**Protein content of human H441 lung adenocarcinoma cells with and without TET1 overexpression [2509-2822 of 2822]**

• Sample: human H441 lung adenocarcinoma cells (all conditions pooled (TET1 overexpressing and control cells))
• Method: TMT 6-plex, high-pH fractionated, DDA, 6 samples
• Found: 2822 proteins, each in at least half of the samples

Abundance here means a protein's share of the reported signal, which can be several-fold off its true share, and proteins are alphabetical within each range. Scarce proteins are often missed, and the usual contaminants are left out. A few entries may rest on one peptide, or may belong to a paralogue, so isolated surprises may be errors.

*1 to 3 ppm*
ACAD11 [Q709F0]; ACP6 [Q9NPH0]; ACTBL2 [Q562R1]; ADAM17 [P78536]; ADNP [Q9H2P0]; AGRN [O00468]; AKAP9 [Q99996]; ALG1 [Q9BT22]; ANLN [Q9NQW6]; APOOL [Q6UXV4]; ARFGAP3 [Q9NP61]; ARID1B [Q8NFD5]; ATRX [P46100]; ATXN10 [Q9UBB4]; BAK1 [Q16611]; BCL10 [O95999]; BUD13 [Q9BRD0]; CASK [O14936]; CBR4 [Q8N4T8]; CCDC90B [Q9GZT6].
CCN1 [O00622]; CD2BP2 [O95400]; CDC42EP3 [Q9UKI2]; CENPB [P07199]; CIT [O14578]; CLPP [Q16740]; COG4 [Q9H9E3]; COG6 [Q9Y2V7]; COX20 [Q5RI15]; CSK [P41240]; CTDP1 [Q9Y5B0]; CYSRT1 [A8MQ03]; DCTN1 [Q14203]; DDX56 [Q9NY93]; DNAJC1 [Q96KC8]; DNPEP [Q9ULA0]; DPP4 [P27487]; ECSIT [Q9BQ95]; EFR3A [Q14156]; ELAC2 [Q9BQ52].
ELF1 [P32519]; EML4 [Q9HC35]; EPS15 [P42566]; ERAP2 [Q6P179]; ERRFI1 [Q9UJM3]; ETFDH [Q16134]; FAM133B [Q5BKY9]; FAM177A1 [Q8N128]; FAM234A [Q9H0X4]; FAM98B [Q52LJ0]; FN3KRP [Q9HA64]; GABARAPL2 [P60520]; GATB [O75879]; GCC2 [Q8IWJ2]; GCLC [P48506]; GNPDA1 [P46926]; GOLGA1 [Q92805]; GPAT4 [Q86UL3]; GPATCH1 [Q9BRR8]; GTF3C5 [Q9Y5Q8].
GULP1 [Q9UBP9]; HLA-E [P13747]; HPSE [Q9Y251]; HSPA13 [P48723]; HYPK [Q9NX55]; ISCA2 [Q86U28]; JPH1 [Q9HDC5]; KIFC1 [Q9BW19]; KNSTRN [Q9Y448]; LAMA5 [O15230]; LCP1 [P13796]; LIG3 [P49916]; LRRFIP2 [Q9Y608]; MAP1S [Q66K74]; MAP7 [Q14244]; MCEE [Q96PE7]; MECR [Q9BV79]; MED28 [Q9H204]; MICAL2 [O94851]; MRPL16 [Q9NX20].
MRPS17 [Q9Y2R5]; MRPS26 [Q9BYN8]; MRPS27 [Q92552]; MTA3 [Q9BTC8]; MTHFS [P49914]; MTIF2 [P46199]; MYCBP [Q99417]; NAPA [P54920]; NDEL1 [Q9GZM8]; NDUFA13 [Q9P0J0]; NECTIN1 [Q15223]; NENF [Q9UMX5]; NF2 [P35240]; NOTCH2 [Q04721]; NUBP1 [P53384]; PARS2 [Q7L3T8]; PAWR [Q96IZ0]; PDCD6 [O75340]; PEX11B [O96011]; PHACTR4 [Q8IZ21].
PHC2 [Q8IXK0]; PHF23 [Q9BUL5]; PI4K2A [Q9BTU6]; PIP4K2A [P48426]; PITPNB [P48739]; PLAUR [Q03405]; PNMA2 [Q9UL42]; POLE3 [Q9NRF9]; PPFIA1 [Q13136]; PPP3CB [P16298]; PPP3R1 [P63098]; PRKAG1 [P54619]; RAB38 [P57729]; RAB3GAP1 [Q15042]; RAB9A [P51151]; RAP1GDS1 [P52306]; RAVER1 [Q8IY67]; RBBP5 [Q15291]; RBM15 [Q96T37]; RBM7 [Q9Y580].
RIGI [O95786]; RPRD2 [Q5VT52]; RTF1 [Q92541]; SARS2 [Q9NP81]; SDR16C5 [Q8N3Y7]; SEC22A [Q96IW7]; SENP3 [Q9H4L4]; SLC12A2 [P55011]; SLC27A4 [Q6P1M0]; SLC35A2 [P78381]; SMC6 [Q96SB8]; SPTBN2 [O15020]; SREK1 [Q8WXA9]; STAM2 [O75886]; STK24 [Q9Y6E0]; STK39 [Q9UEW8]; SUGT1 [Q9Y2Z0]; SUN1 [O94901]; SVIP [Q8NHG7]; SYNRG [Q9UMZ2].
TADA1 [Q96BN2]; TEX10 [Q9NXF1]; TFB2M [Q9H5Q4]; TNFAIP8 [O95379]; TRIP10 [Q15642]; TSR1 [Q2NL82]; TSSC4 [Q9Y5U2]; TTLL12 [Q14166]; UBE2H [P62256]; USP15 [Q9Y4E8]; USP24 [Q9UPU5]; USP36 [Q9P275]; USP9X [Q93008]; VEZT [Q9HBM0]; VMA22 [Q96NT0]; VTA1 [Q9NP79]; WDR74 [Q6RFH5]; XPR1 [Q9UBH6].

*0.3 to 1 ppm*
ANKFY1 [Q9P2R3]; ANTXR2 [P58335]; APPL1 [Q9UKG1]; ARMCX3 [Q9UH62]; ATAD3B [Q5T9A4]; ATF7IP [Q6VMQ6]; ATP6AP2 [O75787]; ATXN7L3B [Q96GX2]; BAX [Q07812]; BET1L [Q9NYM9]; CASP3 [P42574]; CHAF1B [Q13112]; CHMP1B [Q7LBR1]; CHMP6 [Q96FZ7]; CLASP1 [Q7Z460]; CNOT1 [A5YKK6]; COA7 [Q96BR5]; CPSF2 [Q9P2I0]; CYTH3 [O43739]; D2HGDH [Q8N465]; DHODH [Q02127]; DHX29 [Q7Z478]; DNAJB2 [P25686]; DNAJC11 [Q9NVH1]; DNM2 [P50570]; EIF3M [Q7L2H7]; EPN2 [O95208]; EXOC4 [Q96A65]; FAM111B [Q6SJ93].
FAM32A [Q9Y421]; FHOD1 [Q9Y613]; FNBP4 [Q8N3X1]; FTL [P02792]; GALC [P54803]; GLB1 [P16278]; GMPR2 [Q9P2T1]; GOLT1B [Q9Y3E0]; GTF3C2 [Q8WUA4]; GUK1 [Q16774]; H1-3 [P16402]; HELLS [Q9NRZ9]; HSF1 [Q00613]; INCENP [Q9NQS7]; ING2 [Q9H160]; INTS1 [Q8N201]; IQGAP3 [Q86VI3]; KIAA0319L [Q8IZA0]; KIDINS220 [Q9ULH0]; KNOP1 [Q1ED39]; LIN7C [Q9NUP9]; LPGAT1 [Q92604]; MAD1L1 [Q9Y6D9]; MAP1B [P46821]; MAP2K2 [P36507]; METTL9 [Q9H1A3]; MFSD5 [Q6N075]; MRPS31 [Q92665]; MSL1 [Q68DK7].
MTG2 [Q9H4K7]; MYG1 [Q9HB07]; MYO19 [Q96H55]; NEDD8 [Q15843]; NFU1 [Q9UMS0]; NOL4 [O94818]; NOP10 [Q9NPE3]; NOS3 [P29474]; NRP2 [O60462]; OAS3 [Q9Y6K5]; OCRL [Q01968]; OGA [O60502]; OSBPL10 [Q9BXB5]; P4HA2 [O15460]; PCCA [P05165]; PCID2 [Q5JVF3]; PEF1 [Q9UBV8]; PELP1 [Q8IZL8]; PGLS [O95336]; PHF14 [O94880]; PIEZO1 [Q92508]; PKN2 [Q16513]; PMM2 [O15305]; PPP6R3 [Q5H9R7]; PRCP [P42785]; PRDX4 [Q13162]; PSMB10 [P40306]; PTRH2 [Q9Y3E5]; PUM1 [Q14671].
RAB12 [Q6IQ22]; RABGAP1 [Q9Y3P9]; REPS1 [Q96D71]; RPRD1A [Q96P16]; SAMHD1 [Q9Y3Z3]; SCFD2 [Q8WU76]; SLC12A9 [Q9BXP2]; SLC46A1 [Q96NT5]; SMARCB1 [Q12824]; SMURF2 [Q9HAU4]; SNAPIN [O95295]; SPC25 [Q9HBM1]; SPEN [Q96T58]; SPTLC2 [O15270]; STK3 [Q13188]; SYAP1 [Q96A49]; TBC1D10B [Q4KMP7]; THNSL1 [Q8IYQ7]; TMEM238 [C9JI98]; TRIM2 [Q9C040]; TRMT1L [Q7Z2T5]; TRUB1 [Q8WWH5]; UBR5 [O95071]; UFSP2 [Q9NUQ7]; VTI1B [Q9UEU0]; WARS2 [Q9UGM6]; ZC3HC1 [Q86WB0]; ZDHHC5 [Q9C0B5]; ZNF598 [Q86UK7].

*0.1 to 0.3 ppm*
ARHGEF1 [Q92888]; ATP13A1 [Q9HD20]; CHLSN [Q9BRJ6]; CNOT11 [Q9UKZ1]; EMC3 [Q9P0I2]; EPHB3 [P54753]; GATAD2B [Q8WXI9]; GRAMD4 [Q6IC98]; GRK2 [P25098]; GUF1 [Q8N442]; MARVELD3 [Q96A59]; MORC3 [Q14149]; NIP7 [Q9Y221]; PPP1R8 [Q12972]; PTGR1 [Q14914]; QRSL1 [Q9H0R6]; QTRT1 [Q9BXR0]; RNF13 [O43567]; RPP25 [Q9BUL9]; SMG8 [Q8ND04]; TDRKH [Q9Y2W6]; TRABD [Q9H4I3]; TRIM27 [P14373]; USP7 [Q93009]; WRNIP1 [Q96S55]; YBX1 [P67809].

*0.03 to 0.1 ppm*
ATP8B1 [O43520]; CDH4 [P55283]; CHP1 [Q99653]; CLNS1A [P54105]; FLYWCH2 [Q96CP2]; GINS2 [Q9Y248]; GPD1L [Q8N335]; LAMTOR2 [Q9Y2Q5]; MED14 [O60244]; SCO1 [O75880]; SPA17 [Q15506]; SYNE2 [Q8WXH0].

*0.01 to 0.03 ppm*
GTF3C3 [Q9Y5Q9]; PIN4 [Q9Y237].